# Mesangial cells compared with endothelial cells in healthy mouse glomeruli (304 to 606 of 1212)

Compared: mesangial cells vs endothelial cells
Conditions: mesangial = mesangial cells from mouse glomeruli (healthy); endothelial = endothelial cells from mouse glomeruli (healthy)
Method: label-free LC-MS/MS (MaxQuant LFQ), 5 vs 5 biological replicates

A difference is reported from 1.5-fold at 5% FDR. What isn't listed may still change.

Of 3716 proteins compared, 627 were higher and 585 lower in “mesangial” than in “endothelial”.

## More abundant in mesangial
Akr1b7 (Aldo-keto reductase family 1 member B7): 7.3-fold, 5/5 agree, q=0.001; Ldlrap1 (Low density lipoprotein receptor adapter protein 1): 7.2-fold, 4/4 agree, q=4e-06; Pdlim7 (PDZ and LIM domain protein 7): 7.1-fold, 5/5 agree, q=2e-06; Gsn (Gelsolin): 7-fold, 5/5 agree, q=1e-08; Aoc3 (Amine oxidase [copper-containing] 3): 6.9-fold, 5/5 agree, q=8e-05; Dtnb (Dystrobrevin beta): 6.7-fold, 5/5 agree, q=2e-06; Itpr1 (Inositol 1,4,5-trisphosphate-gated calcium channel ITPR1): 6.7-fold, 5/5 agree, q=7e-09; Llgl2 (LLGL scribble cell polarity complex component 2): 6.6-fold, 5/5 agree, q=1e-05; Wls (Protein wntless homolog): 6.6-fold, 5/5 agree, q=5e-06; Aldh2 (Aldehyde dehydrogenase, mitochondrial): 6.5-fold, 5/5 agree, q=3e-07; Myl12a (Myosin, light chain 12A, regulatory, non-sarcomeric): 6.4-fold, 5/5 agree, q=2e-07; Parva (Alpha-parvin): 6.3-fold, 5/5 agree, q=2e-09; Septin5 (Septin-5): 6.3-fold, 5/5 agree, q=0.0001; Mcam (Cell surface glycoprotein MUC18): 6.3-fold, 5/5 agree, q=1e-06; Mprip (Myosin phosphatase Rho-interacting protein): 6.1-fold, 5/5 agree, q=3e-07; Afap1 (Actin filament-associated protein 1): 6.1-fold, 5/5 agree, q=6e-05; Rasgrp2 (RAS guanyl-releasing protein 2): 6.1-fold, 5/5 agree, q=0.0001; Rasa3 (Ras GTPase-activating protein 3): 6-fold, 5/5 agree, q=0.0002; Pdgfrb (Platelet-derived growth factor receptor beta): 6-fold, 5/5 agree, q=0.004; Actn1 (Alpha-actinin-1): 6-fold, 5/5 agree, q=7e-08; Specc1 (Cytospin-B): 5.8-fold, 5/5 agree, q=3e-06.
Ergic1 (Endoplasmic reticulum-Golgi intermediate compartment protein 1): 5.8-fold, 5/5 agree, q=5e-05; Csk (Tyrosine-protein kinase CSK): 5.7-fold, 5/5 agree, q=1e-06; Pacsin3 (Protein kinase C and casein kinase II substrate protein 3): 5.7-fold, 5/5 agree, q=7e-06; B3glct (Beta-1,3-glucosyltransferase): 5.6-fold, 5/5 agree, q=2e-05; Soat1 (Sterol O-acyltransferase 1): 5.6-fold, 5/5 agree, q=0.002; Csrp1 (Cysteine and glycine-rich protein 1): 5.5-fold, 5/5 agree, q=1e-05; Tpm4 (Tropomyosin alpha-4 chain): 5.5-fold, 5/5 agree, q=2e-05; Limd1 (LIM domain-containing protein 1): 5.5-fold, 5/5 agree, q=9e-05; Arhgap35 (Rho GTPase-activating protein 35): 5.4-fold, 5/5 agree, q=8e-05; Coro1a (Coronin-1A): 5.4-fold, 5/5 agree, q=0.004; Pygm (Glycogen phosphorylase, muscle form): 5.3-fold, 5/5 agree, q=2e-06; Myo1e (Unconventional myosin-Ie): 5.2-fold, 5/5 agree, q=3e-08; Nck2 (Cytoplasmic protein NCK2): 5-fold, 5/5 agree, q=1e-05; Npnt (Nephronectin): 4.9-fold, 5/5 agree, q=1e-05; Cnn2 (Calponin-2): 4.8-fold, 5/5 agree, q=2e-05; Slc25a40 (Mitochondrial glutathione transporter SLC25A40): 4.8-fold, 5/5 agree, q=0.0002; Sntb1 (Beta-1-syntrophin): 4.8-fold, 5/5 agree, q=7e-07; Gnao1 (Guanine nucleotide-binding protein G(o) subunit alpha): 4.8-fold, 5/5 agree, q=0.0003; Myh9 (Myosin-9): 4.7-fold, 5/5 agree, q=7e-09; Myl6 (Myosin light polypeptide 6): 4.7-fold, 5/5 agree, q=5e-06; Snx18 (Sorting nexin-18): 4.7-fold, 5/5 agree, q=5e-05.
Lclat1 (Lysocardiolipin acyltransferase 1): 4.6-fold, 5/5 agree, q=0.0005; Actn4 (Alpha-actinin-4): 4.5-fold, 5/5 agree, q=7e-08; Lin7c (Protein lin-7 homolog C): 4.5-fold, 5/5 agree, q=2e-05; Hspa12a (Heat shock 70 kDa protein 12A): 4.4-fold, 5/5 agree, q=1e-06; Plxnb2 (Plexin-B2): 4.4-fold, 5/5 agree, q=9e-07; Mical1 ([F-actin]-monooxygenase MICAL1): 4.4-fold, 5/5 agree, q=3e-06; Eva1b (Protein eva-1 homolog B): 4.4-fold, 5/5 agree, q=0.002; Oat (Ornithine aminotransferase, mitochondrial): 4.3-fold, 5/5 agree, q=1e-07; Ctsz (Cathepsin Z): 4.3-fold, 5/5 agree, q=7e-05; Efhd2 (EF-hand domain-containing protein D2): 4.3-fold, 5/5 agree, q=3e-06; Nme1 (Nucleoside diphosphate kinase A): 4.2-fold, 4/4 agree, q=0.02; Ptk7 (Inactive tyrosine-protein kinase 7): 4.2-fold, 5/5 agree, q=9e-06; Slc27a2 (Long-chain fatty acid transport protein 2): 4.2-fold, 4/4 agree, q=0.01; Nherf1 (Na(+)/H(+) exchange regulatory cofactor NHE-RF1): 4.2-fold, 5/5 agree, q=1e-05; Hexa (Beta-hexosaminidase subunit alpha): 4.1-fold, 5/5 agree, q=0.01; Isyna1 (Inositol-3-phosphate synthase 1): 4-fold, 5/5 agree, q=1e-06; Prkci (Protein kinase C iota type): 4-fold, 5/5 agree, q=0.01; Pex5 (Peroxisomal targeting signal 1 receptor): 3.9-fold, 4/4 agree, q=0.0003; Kyat3 (Kynurenine--oxoglutarate transaminase 3): 3.9-fold, 5/5 agree, q=0.002; Synpo (Synaptopodin): 3.9-fold, 5/5 agree, q=0.001; Vtn (Vitronectin): 3.8-fold, 5/5 agree, q=2e-05.
Sh3pxd2b (SH3 and PX domain-containing protein 2B): 3.8-fold, 5/5 agree, q=0.008; Q8C3W1 (Uncharacterized protein C1orf198 homolog): 3.8-fold, 5/5 agree, q=0.0009; Myl12b (Myosin regulatory light chain 12B): 3.8-fold, 5/5 agree, q=6e-07; Ivd (Isovaleryl-CoA dehydrogenase, mitochondrial): 3.8-fold, 5/5 agree, q=2e-05; Uaca (Uveal autoantigen with coiled-coil domains and ankyrin repeats): 3.8-fold, 5/5 agree, q=2e-06; Cyb5r3 (NADH-cytochrome b5 reductase 3): 3.8-fold, 5/5 agree, q=2e-06; Tpm3 (Tropomyosin 3, gamma): 3.7-fold, 5/5 agree, q=1e-05; Sgpl1 (Sphingosine-1-phosphate lyase 1): 3.7-fold, 5/5 agree, q=0.0001; Trim14 (Tripartite motif-containing protein 14): 3.7-fold, 2/2 agree, q=0.001; Vasp (Vasodilator-stimulated phosphoprotein): 3.6-fold, 5/5 agree, q=2e-07; Dlg1 (Disks large homolog 1): 3.6-fold, 5/5 agree, q=2e-06; Csrp2 (Cysteine and glycine-rich protein 2): 3.6-fold, 5/5 agree, q=0.0003; Cfl2 (Cofilin-2): 3.6-fold, 5/5 agree, q=6e-06; Ppt1 (Palmitoyl-protein thioesterase 1): 3.6-fold, 5/5 agree, q=0.0005; Gnai1 (Guanine nucleotide-binding protein G(i) subunit alpha-1): 3.6-fold, 5/5 agree, q=2e-05; Specc1l (Cytospin-A): 3.5-fold, 5/5 agree, q=9e-06; Lasp1 (LIM and SH3 domain protein 1): 3.5-fold, 5/5 agree, q=2e-05; Rab34 (Ras-related protein Rab-34): 3.5-fold, 5/5 agree, q=0.0003; Ptpn9 (Tyrosine-protein phosphatase non-receptor type 9): 3.5-fold, 5/5 agree, q=7e-06; Rsu1 (Ras suppressor protein 1): 3.5-fold, 5/5 agree, q=3e-05; Marcks (Myristoylated alanine-rich C-kinase substrate): 3.5-fold, 5/5 agree, q=0.003.
Ccdc102a (Coiled-coil domain-containing protein 102A): 3.5-fold, 5/5 agree, q=0.002; Nab2 (NGFI-A-binding protein 2): 3.5-fold, 4/4 agree, q=0.0006; Fam162a (Protein FAM162A): 3.4-fold, 5/5 agree, q=0.003; Txnrd3 (Thioredoxin reductase 3): 3.4-fold, 5/5 agree, q=0.0007; Tln2 (Talin-2): 3.4-fold, 5/5 agree, q=6e-06; Selenbp1/Selenbp2 (Methanethiol oxidase): 3.4-fold, 5/5 agree, q=4e-06; Cyp27a1 (Sterol 26-hydroxylase, mitochondrial): 3.4-fold, 5/5 agree, q=0.0005; Anxa1 (Annexin A1): 3.4-fold, 5/5 agree, q=6e-05; Arpc5l (Actin-related protein 2/3 complex subunit 5-like protein): 3.3-fold, 5/5 agree, q=8e-05; Clip2 (CAP-Gly domain-containing linker protein 2): 3.3-fold, 5/5 agree, q=4e-06; Ifit1 (Antiviral innate immune response effector IFIT1): 3.3-fold, 5/5 agree, q=0.005; Nf1 (Neurofibromin): 3.3-fold, 5/5 agree, q=0.0003; Pls3 (Plastin-3): 3.2-fold, 5/5 agree, q=5e-06; Aldh3b1 (Aldehyde dehydrogenase family 3 member B1): 3.2-fold, 5/5 agree, q=0.001; Mertk (Tyrosine-protein kinase Mer): 3.2-fold, 5/5 agree, q=0.01; Pfkm (ATP-dependent 6-phosphofructokinase, muscle type): 3.2-fold, 5/5 agree, q=2e-06; Cotl1 (Coactosin-like protein): 3.2-fold, 5/5 agree, q=0.0003; Slc9a1 (Sodium/hydrogen exchanger 1): 3.2-fold, 5/5 agree, q=2e-05; Ak1 (Adenylate kinase isoenzyme 1): 3.2-fold, 5/5 agree, q=0.02; Col4a2 (Collagen alpha-2(IV) chain): 3.2-fold, 5/5 agree, q=0.005; Fhl1 (Four and a half LIM domains protein 1): 3.2-fold, 5/5 agree, q=8e-05.
Sacs (Sacsin): 3.1-fold, 4/4 agree, q=0.01; Mfge8 (Lactadherin): 3.1-fold, 5/5 agree, q=5e-05; Asah1 (Acid ceramidase): 3.1-fold, 5/5 agree, q=7e-05; Fryl (FRY like transcription coactivator): 3.1-fold, 5/5 agree, q=1e-05; C3 (Complement C3): 3.1-fold, 5/5 agree, q=0.01; Kank2 (KN motif and ankyrin repeat domain-containing protein 2): 3.1-fold, 5/5 agree, q=7e-06; Psap (Prosaposin): 3-fold, 5/5 agree, q=0.02; Arf6 (ADP-ribosylation factor 6): 3-fold, 5/5 agree, q=0.001; Cryl1 (Lambda-crystallin homolog): 3-fold, 5/5 agree, q=4e-06; Tpm3-rs7 (Tropomyosin 3, related sequence 7): 3-fold, 5/5 agree, q=0.03; Sntb2 (Beta-2-syntrophin): 3-fold, 5/5 agree, q=4e-07; Ighm (Immunoglobulin heavy constant mu): 3-fold, 5/5 agree, q=0.0007; C4b (Complement C4-B): 2.9-fold, 5/5 agree, q=0.0002; Dtymk (Thymidylate kinase): 2.9-fold, 3/3 agree, q=0.009; Phldb2 (Pleckstrin homology-like domain family B member 2): 2.9-fold, 5/5 agree, q=9e-06; Lgals3bp (Galectin-3-binding protein): 2.9-fold, 5/5 agree, q=0.0002; Shmt2 (Serine hydroxymethyltransferase, mitochondrial): 2.9-fold, 5/5 agree, q=6e-05; Lpp (Lipoma-preferred partner homolog): 2.9-fold, 5/5 agree, q=0.0009; Dag1 (Dystroglycan 1): 2.9-fold, 5/5 agree, q=0.0007; Hdhd3 (Haloacid dehalogenase-like hydrolase domain-containing protein 3): 2.9-fold, 4/4 agree, q=0.005; Eml2 (Echinoderm microtubule-associated protein-like 2): 2.8-fold, 5/5 agree, q=3e-06.
Fermt2 (Fermitin family homolog 2): 2.8-fold, 5/5 agree, q=4e-05; Tpp1 (Tripeptidyl-peptidase 1): 2.8-fold, 5/5 agree, q=0.0005; Sh3glb2 (Endophilin-B2): 2.8-fold, 5/5 agree, q=0.0008; Gstt1 (Glutathione S-transferase theta-1): 2.8-fold, 5/5 agree, q=0.0006; Rras2 (Ras-related protein R-Ras2): 2.8-fold, 5/5 agree, q=7e-06; Gyg1 (Glycogenin-1): 2.8-fold, 4/4 agree, q=0.005; Arhgap18 (Rho GTPase-activating protein 18): 2.8-fold, 5/5 agree, q=0.004; Ppp1r12a (Protein phosphatase 1 regulatory subunit 12A): 2.8-fold, 5/5 agree, q=3e-06; Letmd1 (LETM1 domain-containing protein 1): 2.8-fold, 3/3 agree, q=0.002; Pdxk (Pyridoxal kinase): 2.8-fold, 5/5 agree, q=6e-05; Rap2a (Ras-related protein Rap-2a): 2.8-fold, 5/5 agree, q=4e-05; Cryzl2 (Quinone oxidoreductase-like protein 2): 2.8-fold, 5/5 agree, q=0.009; Tmod3 (Tropomodulin-3): 2.8-fold, 5/5 agree, q=0.0004; Acp2 (Lysosomal acid phosphatase): 2.7-fold, 4/4 agree, q=0.003; Isg15 (Ubiquitin-like protein ISG15): 2.7-fold, 5/5 agree, q=8e-05; Actg1 (Actin, cytoplasmic 2): 2.7-fold, 5/5 agree, q=7e-06; Camk2g (Calcium/calmodulin-dependent protein kinase type II subunit gamma): 2.7-fold, 5/5 agree, q=6e-06; Usp6nl (USP6 N-terminal-like protein): 2.7-fold, 5/5 agree, q=0.004; Abcb7 (Iron-sulfur clusters transporter ABCB7, mitochondrial): 2.7-fold, 5/5 agree, q=0.0007; Ilk (Scaffold protein ILK): 2.7-fold, 5/5 agree, q=2e-06; Glb1 (Beta-galactosidase): 2.7-fold, 4/4 agree, q=0.0004.
Dcakd (Dephospho-CoA kinase domain-containing protein): 2.7-fold, 5/5 agree, q=0.005; Sfxn1 (Sideroflexin-1): 2.7-fold, 5/5 agree, q=0.005; Phpt1 (14 kDa phosphohistidine phosphatase): 2.6-fold, 4/4 agree, q=0.0003; Nes (Nestin): 2.6-fold, 5/5 agree, q=0.007.

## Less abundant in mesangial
Palm (Paralemmin-1): 5.5-fold, 5/5 agree, q=2e-06; Atox1 (Copper transport protein ATOX1): 5.5-fold, 3/3 agree, q=0.0003; Hpcal1 (Hippocalcin-like protein 1): 5.5-fold, 5/5 agree, q=0.001; Cdk17 (Cyclin-dependent kinase 17): 5.4-fold, 5/5 agree, q=0.0004; Fscn1 (Fascin): 5.3-fold, 5/5 agree, q=3e-05; Plcg2 (1-phosphatidylinositol 4,5-bisphosphate phosphodiesterase gamma-2): 5.3-fold, 2/2 agree, q=0.01; Tspan14 (Tetraspanin-14): 5.2-fold, 3/3 agree, q=9e-06; Ikbkb (Inhibitor of nuclear factor kappa-B kinase subunit beta): 5.2-fold, 4/4 agree, q=1e-06; Atp2b4 (Plasma membrane calcium-transporting ATPase 4): 5-fold, 3/3 agree, q=5e-05; Lims2 (LIM and senescent cell antigen-like-containing domain protein 2): 5-fold, 5/5 agree, q=5e-06; Cyth1 (Cytohesin-1): 4.9-fold, 5/5 agree, q=3e-05; Hmbox1 (Homeobox-containing protein 1): 4.9-fold, 3/3 agree, q=0.0006; Acap2 (Arf-GAP with coiled-coil, ANK repeat and PH domain-containing protein 2): 4.8-fold, 5/5 agree, q=9e-05; Synj1 (Synaptojanin-1): 4.6-fold, 5/5 agree, q=3e-05; Pnpla6 (Patatin-like phospholipase domain-containing protein 6): 4.5-fold, 5/5 agree, q=4e-05; Srgap2 (SLIT-ROBO Rho GTPase-activating protein 2): 4.5-fold, 5/5 agree, q=7e-05; Cmas (N-acylneuraminate cytidylyltransferase): 4.5-fold, 5/5 agree, q=7e-05; Lrba (Lipopolysaccharide-responsive and beige-like anchor protein): 4.5-fold, 5/5 agree, q=0.0006; Ctnna1 (Catenin alpha-1): 4.5-fold, 5/5 agree, q=1e-07; Vamp8 (Vesicle-associated membrane protein 8): 4.4-fold, 5/5 agree, q=9e-05; Casp8 (Caspase-8): 4.4-fold, 5/5 agree, q=0.0002; Ehd1 (EH domain-containing protein 1): 4.4-fold, 5/5 agree, q=9e-07; Sncg (Gamma-synuclein): 4.4-fold, 5/5 agree, q=0.0006; Enpp4 (Bis(5'-adenosyl)-triphosphatase enpp4): 4.4-fold, 5/5 agree, q=0.0004; Septin10 (Septin-10): 4.4-fold, 5/5 agree, q=2e-06; Vamp3 (Vesicle-associated membrane protein 3): 4.4-fold, 5/5 agree, q=9e-07.
Inpp5k (Inositol polyphosphate 5-phosphatase K): 4.3-fold, 3/3 agree, q=0.002; Slk (STE20-like serine/threonine-protein kinase): 4.3-fold, 5/5 agree, q=0.0002; Cdc42ep1 (Cdc42 effector protein 1): 4.3-fold, 5/5 agree, q=0.0005; Pdia5 (Protein disulfide-isomerase A5): 4.3-fold, 5/5 agree, q=6e-07; Rfk (Riboflavin kinase): 4.2-fold, 4/4 agree, q=0.0001; Nck1 (SH2/SH3 adapter protein Nck1): 4.2-fold, 5/5 agree, q=3e-05; Ddi2 (Protein DDI1 homolog 2): 4.2-fold, 4/4 agree, q=0.0003; S100a10 (Protein S100-A10): 4.2-fold, 4/4 agree, q=0.0001; Baiap2 (BAR/IMD domain-containing adapter protein 2): 4.2-fold, 4/4 agree, q=0.0003; Lifr (Leukemia inhibitory factor receptor): 4.1-fold, 5/5 agree, q=0.0001; Ehd2 (EH domain-containing protein 2): 4.1-fold, 5/5 agree, q=2e-06; Itpkb (Kinase): 4.1-fold, 5/5 agree, q=1e-05; Hsph1 (Heat shock protein 105 kDa): 4.1-fold, 5/5 agree, q=5e-05; Syne1 (Nesprin-1): 4.1-fold, 5/5 agree, q=6e-08; Arhgef7 (Rho guanine nucleotide exchange factor 7): 4-fold, 5/5 agree, q=0.0001; Prrc2a (Protein PRRC2A): 4-fold, 5/5 agree, q=0.0002; Itga5 (Integrin alpha-5): 4-fold, 3/3 agree, q=0.003; S100a6 (Protein S100-A6): 4-fold, 3/3 agree, q=0.0004; Myo1c (Unconventional myosin-Ic): 4-fold, 5/5 agree, q=3e-07; Dock5 (Dedicator of cytokinesis protein 5): 3.9-fold, 5/5 agree, q=0.03; Mthfd1 (C-1-tetrahydrofolate synthase, cytoplasmic): 3.9-fold, 5/5 agree, q=0.004; Tbxa2r (Thromboxane A2 receptor): 3.9-fold, 2/2 agree, q=0.002; Bnip2 (BCL2/adenovirus E1B 19 kDa protein-interacting protein 2): 3.8-fold, 3/3 agree, q=0.0006; Oas1a (2'-5'-oligoadenylate synthase 1A): 3.8-fold, 3/3 agree, q=0.003; Ceacam1 (Cell adhesion molecule CEACAM1): 3.7-fold, 5/5 agree, q=3e-07; Mapt (Microtubule-associated protein): 3.7-fold, 5/5 agree, q=2e-06.
Prkd2 (Serine/threonine-protein kinase D2): 3.6-fold, 5/5 agree, q=0.0001; Serpina3g (Serine protease inhibitor A3G): 3.5-fold, 5/5 agree, q=0.0006; Anxa4 (Annexin A4): 3.5-fold, 5/5 agree, q=0.0005; Fgd5 (FYVE, RhoGEF and PH domain-containing protein 5): 3.5-fold, 5/5 agree, q=4e-06; Htt (Huntingtin): 3.5-fold, 2/2 agree, q=0.0008; Wars1 (Tryptophan--tRNA ligase, cytoplasmic): 3.5-fold, 5/5 agree, q=2e-06; Bag5 (BAG family molecular chaperone regulator 5): 3.4-fold, 5/5 agree, q=0.002; Arl6ip5 (PRA1 family protein 3): 3.4-fold, 5/5 agree, q=0.0002; Cmpk1 (UMP-CMP kinase): 3.4-fold, 5/5 agree, q=2e-05; Tbk1 (Serine/threonine-protein kinase TBK1): 3.4-fold, 5/5 agree, q=3e-06; Abi3 (ABI gene family member 3): 3.4-fold, 5/5 agree, q=6e-05; Pbx1 (Pre-B-cell leukemia transcription factor 1): 3.3-fold, 5/5 agree, q=0.0002; Caskin2 (Caskin-2): 3.3-fold, 5/5 agree, q=8e-05; Ece1 (Endothelin-converting enzyme 1): 3.3-fold, 2/2 agree, q=0.002; Dip2b (Disco-interacting protein 2 homolog B): 3.3-fold, 5/5 agree, q=0.001; Rin3 (Ras and Rab interactor 3): 3.3-fold, 5/5 agree, q=0.0001; Rin2 (Ras and Rab interactor 2): 3.3-fold, 4/4 agree, q=0.0006; Pdlim2 (PDZ and LIM domain protein 2): 3.2-fold, 5/5 agree, q=0.001; Ankrd44 (Serine/threonine-protein phosphatase 6 regulatory ankyrin repeat subunit B): 3.2-fold, 5/5 agree, q=6e-06; Alox12 (Polyunsaturated fatty acid lipoxygenase ALOX12): 3.2-fold, 2/2 agree, q=0.007; Inpp1 (Inositol polyphosphate 1-phosphatase): 3.2-fold, 3/3 agree, q=0.003; Clic1 (Chloride intracellular channel protein 1): 3.2-fold, 5/5 agree, q=1e-05; Ctnnb1 (Catenin beta-1): 3.1-fold, 5/5 agree, q=9e-07; Rasal2 (RAS protein activator like 2): 3.1-fold, 5/5 agree, q=4e-05; Ppp6r3 (Serine/threonine-protein phosphatase 6 regulatory subunit 3): 3.1-fold, 5/5 agree, q=0.0001; Irf2bpl (Probable E3 ubiquitin-protein ligase IRF2BPL): 3.1-fold, 4/4 agree, q=0.005.
Mindy1 (Ubiquitin carboxyl-terminal hydrolase MINDY-1): 3.1-fold, 5/5 agree, q=0.001; Entpd1 (Ectonucleoside triphosphate diphosphohydrolase 1): 3.1-fold, 5/5 agree, q=4e-05; Crip1 (Cysteine-rich protein 1): 3.1-fold, 4/4 agree, q=0.008; Pnp (Purine nucleoside phosphorylase): 3-fold, 5/5 agree, q=6e-05; Ablim1 (Actin-binding LIM protein 1): 3-fold, 4/4 agree, q=0.007; Sypl1 (Synaptophysin-like protein 1): 3-fold, 5/5 agree, q=0.001; Slco2a1 (Solute carrier organic anion transporter family member 2A1): 3-fold, 5/5 agree, q=0.002; Git1 (ARF GTPase-activating protein GIT1): 3-fold, 5/5 agree, q=5e-06; C2cd2l (Phospholipid transfer protein C2CD2L): 3-fold, 3/3 agree, q=0.0004; Clic4 (Chloride intracellular channel protein 4): 3-fold, 5/5 agree, q=0.001; Add3 (Gamma-adducin): 3-fold, 5/5 agree, q=3e-06; Fkbp1a (Peptidyl-prolyl cis-trans isomerase FKBP1A): 2.9-fold, 5/5 agree, q=0.001; F11r (Junctional adhesion molecule A): 2.9-fold, 5/5 agree, q=2e-05; Ptprm (Receptor-type tyrosine-protein phosphatase mu): 2.9-fold, 5/5 agree, q=4e-05; Wdr13 (WD repeat-containing protein 13): 2.9-fold, 5/5 agree, q=0.0005; Sts (Steryl-sulfatase): 2.9-fold, 5/5 agree, q=9e-05; Ctnnd1 (Catenin delta-1): 2.9-fold, 5/5 agree, q=6e-07; Endod1 (Endonuclease domain-containing 1 protein): 2.9-fold, 5/5 agree, q=3e-05; Plcg1 (1-phosphatidylinositol 4,5-bisphosphate phosphodiesterase gamma-1): 2.9-fold, 5/5 agree, q=9e-05; Wdr37 (WD repeat-containing protein 37): 2.9-fold, 5/5 agree, q=0.0003; Paics (Bifunctional phosphoribosylaminoimidazole carboxylase/phosphoribosylaminoimidazole succinocarboxamide synthetase): 2.9-fold, 4/4 agree, q=0.0002; Cert1 (Ceramide transfer protein): 2.9-fold, 4/4 agree, q=0.0002; Pacs1 (Phosphofurin acidic cluster sorting protein 1): 2.9-fold, 5/5 agree, q=0.001; Klc1 (Kinesin light chain 1): 2.8-fold, 5/5 agree, q=8e-06; Far1 (Fatty acyl-CoA reductase 1): 2.8-fold, 3/3 agree, q=0.0007; Poldip3 (Polymerase delta-interacting protein 3): 2.8-fold, 4/4 agree, q=0.002.
Stim2 (Stromal interaction molecule 2): 2.8-fold, 3/3 agree, q=0.0004; Atp2a3 (Sarcoplasmic/endoplasmic reticulum calcium ATPase 3): 2.8-fold, 5/5 agree, q=1e-05; Svil (Supervillin): 2.8-fold, 5/5 agree, q=0.01; Srbd1 (S1 RNA-binding domain-containing protein 1): 2.8-fold, 5/5 agree, q=5e-05; Nras (GTPase NRas): 2.8-fold, 4/4 agree, q=0.0007; Zc3h11a (Zinc finger CCCH domain-containing protein 11A): 2.8-fold, 5/5 agree, q=0.0002; Adcy4 (Adenylate cyclase type 4): 2.8-fold, 4/4 agree, q=0.007; Snx27 (Sorting nexin-27): 2.8-fold, 5/5 agree, q=0.0005; Pak1ip1 (p21-activated protein kinase-interacting protein 1): 2.7-fold, 5/5 agree, q=0.0004; Nans (N-acetylneuraminate-9-phosphate synthase): 2.7-fold, 5/5 agree, q=4e-05; Lsm14a (Protein LSM14 homolog A): 2.7-fold, 4/4 agree, q=0.0006; Scly (Selenocysteine lyase): 2.7-fold, 4/4 agree, q=8e-05; Psmb10 (Proteasome subunit beta type-10): 2.7-fold, 5/5 agree, q=0.001; Plcd1 (1-phosphatidylinositol 4,5-bisphosphate phosphodiesterase delta-1): 2.7-fold, 4/4 agree, q=0.0006; Rell1 (RELT-like protein 1): 2.7-fold, 3/3 agree, q=0.002; Map1s (Microtubule-associated protein 1S): 2.7-fold, 5/5 agree, q=0.0001; Map4 (Microtubule-associated protein 4): 2.7-fold, 5/5 agree, q=5e-06; Cars1 (Cysteine--tRNA ligase, cytoplasmic): 2.7-fold, 5/5 agree, q=7e-05; Ddah2 (Putative hydrolase DDAH2): 2.7-fold, 5/5 agree, q=0.004; Dock4 (Dedicator of cytokinesis protein 4): 2.7-fold, 4/5 agree, q=0.05; Adgrl2 (Adhesion G protein-coupled receptor L2): 2.7-fold, 5/5 agree, q=0.0001; Rhob (Rho-related GTP-binding protein RhoB): 2.7-fold, 2/2 agree, q=0.004; Cttnbp2nl (CTTNBP2 N-terminal-like protein): 2.6-fold, 5/5 agree, q=6e-05; Fkbp3 (Peptidyl-prolyl cis-trans isomerase FKBP3): 2.6-fold, 4/4 agree, q=0.02; Tap1 (Antigen peptide transporter 1): 2.6-fold, 5/5 agree, q=0.02; Mgat1 (Alpha-1,3-mannosyl-glycoprotein 2-beta-N-acetylglucosaminyltransferase): 2.6-fold, 2/2 agree, q=0.004.
Capn1 (Calpain-1 catalytic subunit): 2.6-fold, 5/5 agree, q=8e-05; Ephb4 (Ephrin type-B receptor 4): 2.6-fold, 4/4 agree, q=0.002; Tgfbr2 (TGF-beta receptor type-2): 2.6-fold, 2/2 agree, q=0.003; Taok2 (Serine/threonine-protein kinase TAO2): 2.5-fold, 3/3 agree, q=0.001; Tmcc3 (Transmembrane and coiled-coil domain protein 3): 2.5-fold, 4/4 agree, q=0.0007; Pakap (PALM2-AKAP2 fusion protein): 2.5-fold, 5/5 agree, q=0.0002; Unc119b (Protein unc-119 homolog B): 2.5-fold, 5/5 agree, q=0.0004; Grap (GRB2-related adapter protein): 2.5-fold, 4/4 agree, q=0.009; Cast (Calpastatin): 2.5-fold, 5/5 agree, q=0.0006; Hip1r (Huntingtin-interacting protein 1-related protein): 2.5-fold, 4/5 agree, q=0.02; Snx5 (Sorting nexin-5): 2.5-fold, 5/5 agree, q=8e-05; Macf1 (Microtubule-actin cross-linking factor 1, isoforms 1/2/3/4): 2.5-fold, 5/5 agree, q=2e-06; Cr1l (Complement component receptor 1-like protein): 2.5-fold, 5/5 agree, q=0.0002; Yes1 (Tyrosine-protein kinase Yes): 2.5-fold, 5/5 agree, q=7e-05; Mthfd1l (Monofunctional C1-tetrahydrofolate synthase, mitochondrial): 2.5-fold, 5/5 agree, q=0.0008; Cmpk2 (UMP-CMP kinase 2, mitochondrial): 2.5-fold, 5/5 agree, q=0.0005; Stat5b/Stat5a (Signal transducer and activator of transcription 5B): 2.4-fold, 5/5 agree, q=0.0006; Bst2 (Bone marrow stromal antigen 2): 2.4-fold, 3/3 agree, q=0.05; Asap2 (Arf-GAP with SH3 domain, ANK repeat and PH domain-containing protein 2): 2.4-fold, 5/5 agree, q=7e-05; Gars1 (Glycine--tRNA ligase): 2.4-fold, 5/5 agree, q=0.0006; Hyal2 (Hyaluronidase-2): 2.4-fold, 2/2 agree, q=0.02; Nmral1 (NmrA-like family domain-containing protein 1): 2.4-fold, 2/2 agree, q=0.03.